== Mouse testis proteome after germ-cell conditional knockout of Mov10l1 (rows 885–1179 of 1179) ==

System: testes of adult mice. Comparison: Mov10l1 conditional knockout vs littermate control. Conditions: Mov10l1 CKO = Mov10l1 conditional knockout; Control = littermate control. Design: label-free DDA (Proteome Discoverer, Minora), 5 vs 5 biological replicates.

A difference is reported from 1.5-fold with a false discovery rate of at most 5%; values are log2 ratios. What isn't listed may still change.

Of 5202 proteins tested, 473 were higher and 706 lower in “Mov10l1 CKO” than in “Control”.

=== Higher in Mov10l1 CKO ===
symbol	description	log2_fold_change	same_direction_in
Bcap31	B-cell receptor-associated protein 31	+0.7	5/5
Aldh1b1	Aldehyde dehydrogenase X, mitochondrial	+0.7	5/5
Csk	Tyrosine-protein kinase CSK	+0.7	5/5
G6pdx	Glucose-6-phosphate 1-dehydrogenase X	+0.7	5/5
Gstm1	Glutathione S-transferase Mu 1	+0.7	5/5
Scp2	Sterol carrier protein 2	+0.7	5/5
Prdx3	Thioredoxin-dependent peroxide reductase, mitochondrial	+0.7	5/5
Hp1bp3	Heterochromatin protein 1-binding protein 3	+0.7	5/5
Golga2	Golgin subfamily A member 2	+0.7	5/5
Ppfibp2	Liprin-beta-2	+0.7	5/5
Star	Steroidogenic acute regulatory protein, mitochondrial	+0.7	5/5
Twf1	Twinfilin-1	+0.7	5/5
Tlk2	Serine/threonine-protein kinase tousled-like 2	+0.7	5/5
Aldh3a2	Aldehyde dehydrogenase family 3 member A2	+0.7	5/5
Tmem109	Voltage-gated monoatomic cation channel TMEM109	+0.7	5/5
Mta2	Metastasis-associated protein MTA2	+0.7	5/5
Eci1	Enoyl-CoA delta isomerase 1, mitochondrial	+0.7	5/5
Xrcc5	X-ray repair cross-complementing protein 5	+0.7	5/5
Cyb5a	Cytochrome b5	+0.7	5/5
Lrp1	Prolow-density lipoprotein receptor-related protein 1	+0.7	5/5
Got2	Aspartate aminotransferase, mitochondrial	+0.7	5/5
Rbm46	Probable RNA-binding protein 46	+0.7	5/5
Stoml2	Stomatin-like protein 2, mitochondrial	+0.7	5/5
Aldh18a1	Delta-1-pyrroline-5-carboxylate synthase	+0.6	5/5
Fads1	Acyl-CoA (8-3)-desaturase	+0.6	5/5
Acadl	Long-chain specific acyl-CoA dehydrogenase, mitochondrial	+0.6	5/5
Dek	Protein DEK	+0.6	5/5
Cyp17a1	Steroid 17-alpha-hydroxylase/17,20 lyase	+0.6	5/5
Mrto4	mRNA turnover protein 4 homolog	+0.6	5/5
Cpt1a	Carnitine O-palmitoyltransferase 1, liver isoform	+0.6	5/5
Sh3bgrl	Adapter Sh3bgrl	+0.6	5/5
Gamt	Guanidinoacetate N-methyltransferase	+0.6	5/5
NM_153150_1-Slc25a1_cds		+0.6	5/5
Cat	Catalase	+0.6	5/5
Lnpep	Leucyl-cystinyl aminopeptidase	+0.6	5/5
Hmgcs1	Hydroxymethylglutaryl-CoA synthase, cytoplasmic	+0.6	5/5
Celf1	CUGBP Elav-like family member 1	+0.6	5/5
Fh	Fumarate hydratase, mitochondrial	+0.6	5/5
Crip2	Cysteine-rich protein 2	+0.6	5/5
Osbpl11	Oxysterol-binding protein-related protein 11	+0.6	5/5
Rab9a	Ras-related protein Rab-9A	+0.6	5/5
Lrrc59	Leucine-rich repeat-containing protein 59	+0.6	5/5
Echs1	Enoyl-CoA hydratase, mitochondrial	+0.6	5/5
Selenof	Selenoprotein F	+0.6	5/5
Dnaaf4	Dynein axonemal assembly factor 4	+0.6	5/5
Ilk	Scaffold protein ILK	+0.6	5/5
Mgst1	Microsomal glutathione S-transferase 1	+0.6	5/5
Nipsnap2	Protein NipSnap homolog 2	+0.6	5/5
Mcmbp	Mini-chromosome maintenance complex-binding protein	+0.6	5/5
Ilvbl	2-hydroxyacyl-CoA lyase 2	+0.6	5/5
Lrpap1	Alpha-2-macroglobulin receptor-associated protein	+0.6	5/5
Lonp1	Lon protease homolog, mitochondrial	+0.6	5/5
Tmx2	Thioredoxin-related transmembrane protein 2	+0.6	5/5
Cd36	Platelet glycoprotein 4	+0.6	5/5
Cisd2	CDGSH iron-sulfur domain-containing protein 2	+0.6	5/5
Ptbp1	Polypyrimidine tract-binding protein 1	+0.6	5/5
Nucks1	Nuclear ubiquitous casein and cyclin-dependent kinase substrate 1	+0.6	5/5
Hsd3b4	NADPH-dependent 3-keto-steroid reductase Hsd3b4	+0.6	5/5
Anp32e	Acidic leucine-rich nuclear phosphoprotein 32 family member E	+0.6	5/5
Abca5	Cholesterol transporter ABCA5	+0.6	5/5
Gas7	Growth arrest-specific protein 7	+0.6	5/5
Slc29a1	Equilibrative nucleoside transporter 1	+0.6	5/5
Fech	Ferrochelatase, mitochondrial	+0.6	5/5
Osbpl8	Oxysterol-binding protein-related protein 8	+0.6	5/5
H2-D1	H-2 class I histocompatibility antigen, D-K alpha chain	+0.6	5/5
Ppp1ca	Serine/threonine-protein phosphatase PP1-alpha catalytic subunit	+0.6	5/5
Mybbp1a	Myb-binding protein 1A	+0.6	5/5
Lgmn	Legumain	+0.6	5/5
Rnh1	Ribonuclease inhibitor	+0.6	5/5
Vdac1	Non-selective voltage-gated ion channel VDAC1	+0.6	5/5
Gpd1l	Glycerol-3-phosphate dehydrogenase 1-like protein	+0.6	5/5
Hdlbp	Vigilin	+0.6	5/5
Reep5	Receptor expression-enhancing protein 5	+0.6	5/5
Myh9	Myosin-9	+0.6	5/5
Ak3	GTP:AMP phosphotransferase AK3, mitochondrial	+0.6	5/5

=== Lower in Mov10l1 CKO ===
gene_name	protein_name	log2_fold_change	same_direction_in
Ak8	Adenylate kinase 8	-1.0	5/5
Mycbp	c-Myc-binding protein	-1.0	5/5
Iqub	IQ motif and ubiquitin-like domain-containing protein	-1.0	4/4
Fahd2a	Oxaloacetate tautomerase Fahd2a, mitochondrial	-1.0	5/5
Katnal1	Katanin p60 ATPase-containing subunit A-like 1	-1.0	5/5
Elapor1	Endosome/lysosome-associated apoptosis and autophagy regulator 1	-1.0	5/5
Dynll1	Dynein light chain 1, cytoplasmic	-1.0	5/5
Serpina5	Plasma serine protease inhibitor	-1.0	5/5
Pdcl2	Phosducin-like protein 2	-1.0	5/5
Hk1	Hexokinase-1	-1.0	5/5
Rad23a	UV excision repair protein RAD23 homolog A	-1.0	5/5
Cpt1b	Carnitine O-palmitoyltransferase 1, muscle isoform	-1.0	5/5
Ipo4	Importin-4	-1.0	5/5
Eif4g1	Eukaryotic translation initiation factor 4 gamma 1	-1.0	5/5
Sort1	Sortilin	-1.0	5/5
Dnaaf3	Dynein axonemal assembly factor 3	-1.0	4/4
Efhc1	EF-hand domain-containing protein 1	-1.0	5/5
Mtch2	Mitochondrial carrier homolog 2	-1.0	5/5
Vwa8	von Willebrand factor A domain-containing protein 8	-1.0	5/5
Odad4	Outer dynein arm-docking complex subunit 4	-1.0	5/5
Bbs2	BBSome complex member BBS2	-1.0	5/5
Stk36	Serine/threonine-protein kinase 36	-0.9	5/5
Serf2	Small EDRK-rich factor 2	-0.9	5/5
Thop1	Thimet oligopeptidase	-0.9	5/5
Hagh	Hydroxyacylglutathione hydrolase, mitochondrial	-0.9	5/5
Phkg2	Phosphorylase b kinase gamma catalytic chain, liver/testis isoform	-0.9	5/5
Dcaf6	DDB1- and CUL4-associated factor 6	-0.9	5/5
Sephs2	Selenide, water dikinase 2	-0.9	5/5
Cage1	Cancer-associated gene 1 protein homolog	-0.9	5/5
Fam107b	Protein FAM107B	-0.9	5/5
Czib	CXXC motif containing zinc binding protein	-0.9	5/5
Hspa2	Heat shock-related 70 kDa protein 2	-0.9	5/5
Slc8a2	Sodium/calcium exchanger 2	-0.9	3/3
Ero1b	ERO1-like protein beta	-0.9	5/5
Prok2	Prokineticin-2	-0.9	5/5
Usp7	Ubiquitin carboxyl-terminal hydrolase 7	-0.9	5/5
Lancl1	Glutathione S-transferase LANCL1	-0.9	5/5
Dnpep	Aspartyl aminopeptidase	-0.9	5/5
Ckap4	Cytoskeleton-associated protein 4	-0.9	5/5
Prkar1a	cAMP-dependent protein kinase type I-alpha regulatory subunit	-0.9	5/5
Eif4e	Eukaryotic translation initiation factor 4E	-0.9	5/5
Prss45	Inactive serine protease 45	-0.9	4/4
Bag5	BAG family molecular chaperone regulator 5	-0.9	5/5
Dcun1d1	DCN1-like protein 1	-0.9	5/5
Pde10a	cAMP and cAMP-inhibited cGMP 3',5'-cyclic phosphodiesterase 10A	-0.9	5/5
Abraxas2	BRISC complex subunit Abraxas 2	-0.9	5/5
Art3	Ecto-ADP-ribosyltransferase 3	-0.9	5/5
Cep131	Centrosomal protein of 131 kDa	-0.9	5/5
Pdhb	Pyruvate dehydrogenase E1 component subunit beta, mitochondrial	-0.9	5/5
Suco	SUN domain-containing ossification factor	-0.9	5/5
Pdha2	Pyruvate dehydrogenase E1 component subunit alpha, testis-specific form, mitochondrial	-0.9	5/5
Cyct	Cytochrome c, testis-specific	-0.9	5/5
Lgals1	Galectin-1	-0.9	5/5
Kcmf1	E3 ubiquitin-protein ligase KCMF1	-0.9	5/5
Carhsp1	Calcium-regulated heat stable protein 1	-0.9	5/5
Prkaca	cAMP-dependent protein kinase catalytic subunit alpha	-0.9	5/5
Trafd1	TRAF-type zinc finger domain-containing protein 1	-0.9	5/5
Ift46	Intraflagellar transport protein 46 homolog	-0.9	5/5
Glrx3	Glutaredoxin-3	-0.9	5/5
Glb1l3	Beta-galactosidase-1-like protein 3	-0.9	5/5
Ubr4	E3 ubiquitin-protein ligase UBR4	-0.9	5/5
Ralgps2	Ras-specific guanine nucleotide-releasing factor RalGPS2	-0.9	5/5
Dnajc10	DnaJ homolog subfamily C member 10	-0.9	5/5
Crat	Carnitine O-acetyltransferase	-0.9	5/5
Ap2b1	AP-2 complex subunit beta	-0.9	5/5
Pde8a	High affinity cAMP-specific and IBMX-insensitive 3',5'-cyclic phosphodiesterase 8A	-0.9	5/5
Efl1	Elongation factor-like GTPase 1	-0.8	5/5
Rtn1	Reticulon-1	-0.8	5/5
Fbp1	Fructose-1,6-bisphosphatase 1	-0.8	5/5
Cwc15	Spliceosome-associated protein CWC15 homolog	-0.8	5/5
Serf1	Small EDRK-rich factor 1	-0.8	5/5
Gtf2ird2	General transcription factor II-I repeat domain-containing protein 2	-0.8	5/5
Akap10	A-kinase anchor protein 10, mitochondrial	-0.8	5/5
Chid1	Chitinase domain-containing protein 1	-0.8	5/5
Lcn2	Neutrophil gelatinase-associated lipocalin	-0.8	5/5
Uchl4	Ubiquitin carboxyl-terminal hydrolase isozyme L4	-0.8	5/5
Ak7	Adenylate kinase 7	-0.8	5/5
Cfap52	Cilia- and flagella-associated protein 52	-0.8	5/5
Bri3bp	BRI3-binding protein	-0.8	5/5
Pde1c	Dual specificity calcium/calmodulin-dependent 3',5'-cyclic nucleotide phosphodiesterase 1C	-0.8	5/5
Ttc4	Tetratricopeptide repeat protein 4	-0.8	5/5
Stx5	Syntaxin-5	-0.8	5/5
Cfap97	Cilia- and flagella-associated protein 97	-0.8	5/5
Crnkl1	Crooked neck-like protein 1	-0.8	5/5
Supt6h	Transcription elongation factor SPT6	-0.8	5/5
Prss50	Probable threonine protease PRSS50	-0.8	5/5
Ak2	Adenylate kinase 2, mitochondrial	-0.8	5/5
Asph	Aspartyl/asparaginyl beta-hydroxylase	-0.8	5/5
Rb1cc1	RB1-inducible coiled-coil protein 1	-0.8	5/5
Stk38l	Serine/threonine-protein kinase 38-like	-0.8	5/5
Vdac2	Non-selective voltage-gated ion channel VDAC2	-0.8	5/5
Stk33	Serine/threonine-protein kinase 33	-0.8	5/5
Ddx20	Probable ATP-dependent RNA helicase DDX20	-0.8	5/5
Ergic3	Endoplasmic reticulum-Golgi intermediate compartment protein 3	-0.8	5/5
Txnrd3	Thioredoxin reductase 3	-0.8	5/5
Nmes1	Normal mucosa of esophagus-specific gene 1 protein	-0.8	5/5
Prkar1b	cAMP-dependent protein kinase type I-beta regulatory subunit	-0.8	5/5
Dlat	Dihydrolipoyllysine-residue acetyltransferase component of pyruvate dehydrogenase complex, mitochondrial	-0.8	5/5
Efcab6	EF-hand calcium-binding domain-containing protein 6	-0.8	5/5
Ccdc40	Coiled-coil domain-containing protein 40	-0.8	5/5
Ppm1b	Protein phosphatase 1B	-0.8	5/5
Agfg2	Arf-GAP domain and FG repeat-containing protein 2	-0.8	5/5
Chn1	N-chimaerin	-0.8	5/5
Cfap161	Cilia- and flagella-associated protein 161	-0.8	5/5
Spta1	Spectrin alpha chain, erythrocytic 1	-0.7	5/5
Q80Y39	Uncharacterized protein C10orf62 homolog	-0.7	5/5
Ppp6r1	Serine/threonine-protein phosphatase 6 regulatory subunit 1	-0.7	5/5
Eif2s3y	Eukaryotic translation initiation factor 2 subunit 3, Y-linked	-0.7	5/5
Ddt	D-dopachrome decarboxylase	-0.7	5/5
Inhca	Inhibitor of carbonic anhydrase	-0.7	5/5
Denr	Density-regulated protein	-0.7	5/5
Nif3l1	NIF3-like protein 1	-0.7	5/5
Ube2h	Ubiquitin-conjugating enzyme E2 H	-0.7	5/5
Pcmt1	Protein-L-isoaspartate(D-aspartate) O-methyltransferase	-0.7	5/5
Nck1	SH2/SH3 adapter protein Nck1	-0.7	5/5
Pbp2	Phosphatidylethanolamine-binding protein 2	-0.7	5/5
Kif3c	Kinesin-like protein KIF3C	-0.7	5/5
Acsl6	Long-chain-fatty-acid--CoA ligase 6	-0.7	5/5
Eif4g3	Eukaryotic translation initiation factor 4 gamma 3	-0.7	5/5
Acyp1	Acylphosphatase-1	-0.7	5/5
Abcb8	Mitochondrial potassium channel ATP-binding subunit	-0.7	5/5
Stxbp2	Syntaxin-binding protein 2	-0.7	4/5
Bnip1	Vesicle transport protein SEC20	-0.7	5/5
Atp5if1	ATPase inhibitor, mitochondrial	-0.7	5/5
Ift74	Intraflagellar transport protein 74 homolog	-0.7	5/5
Crybg3	Beta/gamma crystallin domain-containing protein 3	-0.7	5/5
Rbm7	RNA-binding protein 7	-0.7	5/5
Wdr26	WD repeat-containing protein 26	-0.7	5/5
Chmp1a	Charged multivesicular body protein 1a	-0.7	5/5
Nherf1	Na(+)/H(+) exchange regulatory cofactor NHE-RF1	-0.7	5/5
Agfg1	Arf-GAP domain and FG repeat-containing protein 1	-0.7	5/5
Dync1li2	Cytoplasmic dynein 1 light intermediate chain 2	-0.7	5/5
Macrod1	ADP-ribose glycohydrolase MACROD1	-0.7	5/5
Srpk2	SRSF protein kinase 2	-0.7	5/5
Manf	Mesencephalic astrocyte-derived neurotrophic factor	-0.7	5/5
Ift43	Intraflagellar transport protein 43 homolog	-0.7	5/5
Gnl1	Guanine nucleotide-binding protein-like 1	-0.7	5/5
Cct4	T-complex protein 1 subunit delta	-0.7	5/5
Ube2v2	Ubiquitin-conjugating enzyme E2 variant 2	-0.7	5/5
Pdhx	Pyruvate dehydrogenase protein X component, mitochondrial	-0.7	5/5
Nme7	Nucleoside diphosphate kinase homolog 7	-0.7	5/5
Pdha1	Pyruvate dehydrogenase E1 component subunit alpha, somatic form, mitochondrial	-0.7	5/5
Lrrc23	Leucine-rich repeat-containing protein 23	-0.7	4/5
Traf3ip1	TRAF3-interacting protein 1	-0.7	5/5
Igf2bp1	Insulin-like growth factor 2 mRNA-binding protein 1	-0.7	5/5
Kifbp	KIF-binding protein	-0.7	5/5
Mpi	Mannose-6-phosphate isomerase	-0.7	5/5
Tax1bp1	Tax1-binding protein 1 homolog	-0.7	5/5
Srpra	Signal recognition particle receptor subunit alpha	-0.7	5/5
Gnpda2	Glucosamine-6-phosphate deaminase 2	-0.7	5/5
Drc1	Dynein regulatory complex protein 1	-0.7	5/5
Drap1	Dr1-associated corepressor	-0.7	5/5
Arl2bp	ADP-ribosylation factor-like protein 2-binding protein	-0.7	5/5
Rps6ka2	Ribosomal protein S6 kinase alpha-2	-0.7	5/5
Tmem41b	Transmembrane protein 41B	-0.7	5/5
Plekho2	Pleckstrin homology domain-containing family O member 2	-0.7	5/5
Pask	PAS domain-containing serine/threonine-protein kinase	-0.7	5/5
Ift70b	Intraflagellar transport protein 70B	-0.7	5/5
Sbno1	Protein strawberry notch homolog 1	-0.7	5/5
Bpnt2	Golgi-resident adenosine 3',5'-bisphosphate 3'-phosphatase	-0.7	5/5
Erlin1	Erlin-1	-0.7	5/5
Mcts2	Malignant T-cell-amplified sequence 2	-0.7	5/5
Cnbd2	Cyclic nucleotide-binding domain-containing protein 2	-0.7	5/5
Psmc5	26S proteasome regulatory subunit 8	-0.7	5/5
Vars1	Valine--tRNA ligase	-0.7	5/5
Dhrs4	Dehydrogenase/reductase SDR family member 4	-0.7	5/5
Ndufaf2	NADH dehydrogenase [ubiquinone] 1 alpha subcomplex assembly factor 2	-0.7	5/5
Fxr1	RNA-binding protein FXR1	-0.7	5/5
Armt1	Damage-control phosphatase ARMT1	-0.7	5/5
Nit1	Deaminated glutathione amidase	-0.7	5/5
Sugt1	Protein SGT1 homolog	-0.7	5/5
Dnah12	Dynein axonemal heavy chain 12	-0.6	5/5
NM_011622_3-Tom1_cds		-0.6	5/5
Scamp2	Secretory carrier-associated membrane protein 2	-0.6	5/5
Cul5	Cullin-5	-0.6	5/5
Tor1aip1	Torsin-1A-interacting protein 1	-0.6	5/5
Tdrd7	Tudor domain-containing protein 7	-0.6	5/5
Ppp5c	Serine/threonine-protein phosphatase 5	-0.6	5/5
Bin2	Bridging integrator 2	-0.6	5/5
Elob	Elongin-B	-0.6	5/5
Sf3b4	Splicing factor 3B subunit 4	-0.6	5/5
Dkkl1	Dickkopf-like protein 1	-0.6	5/5
Ift70a2	Intraflagellar transport protein 70A2	-0.6	5/5
Mael	Protein maelstrom homolog	-0.6	5/5
Spart	Spartin	-0.6	5/5
Msto1	Protein misato homolog 1	-0.6	5/5
Tpp2	Tripeptidyl-peptidase 2	-0.6	5/5
Hspbp1	Hsp70-binding protein 1	-0.6	5/5
Smarcb1	SWI/SNF-related matrix-associated actin-dependent regulator of chromatin subfamily B member 1	-0.6	5/5
Suclg1	Succinate--CoA ligase [ADP/GDP-forming] subunit alpha, mitochondrial	-0.6	5/5
Ubr7	Putative E3 ubiquitin-protein ligase UBR7	-0.6	5/5
Myh10	Myosin-10	-0.6	5/5
Kif3b	Kinesin-like protein KIF3B	-0.6	5/5
Chchd6	MICOS complex subunit Mic25	-0.6	5/5
Slc44a2	Choline transporter-like protein 2	-0.6	5/5
Lancl2	LanC-like protein 2	-0.6	5/5
Baz2a	Bromodomain adjacent to zinc finger domain protein 2A	-0.6	5/5
Cct2	T-complex protein 1 subunit beta	-0.6	5/5
Zmynd10	Zinc finger MYND domain-containing protein 10	-0.6	5/5
Pspc1	Paraspeckle component 1	-0.6	5/5
Atxn2l	Ataxin-2-like protein	-0.6	5/5
Atp6v1g1	V-type proton ATPase subunit G 1	-0.6	5/5
Sycp1	Synaptonemal complex protein 1	-0.6	5/5
St13	Hsc70-interacting protein	-0.6	5/5
Tln2	Talin-2	-0.6	5/5
Usp4	Ubiquitin carboxyl-terminal hydrolase 4	-0.6	5/5
Ppid	Peptidyl-prolyl cis-trans isomerase D	-0.6	5/5
Eef1d	Elongation factor 1-delta	-0.6	5/5
Ado	2-aminoethanethiol dioxygenase	-0.6	5/5
Mtmr9	Myotubularin-related protein 9	-0.6	5/5
Sucla2	Succinate--CoA ligase [ADP-forming] subunit beta, mitochondrial	-0.6	5/5
Pnkp	Bifunctional polynucleotide phosphatase/kinase	-0.6	5/5
Cul3	Cullin-3	-0.6	5/5
Tarbp2	RISC-loading complex subunit TARBP2	-0.6	5/5
Prrc2a	Protein PRRC2A	-0.6	5/5
Hspa4	Heat shock 70 kDa protein 4	-0.6	5/5
Cct8	T-complex protein 1 subunit theta	-0.6	5/5
Tcp1	T-complex protein 1 subunit alpha	-0.6	5/5
Rpl28	Large ribosomal subunit protein eL28	-0.6	5/5
Coq8a	Atypical kinase COQ8A, mitochondrial	-0.6	5/5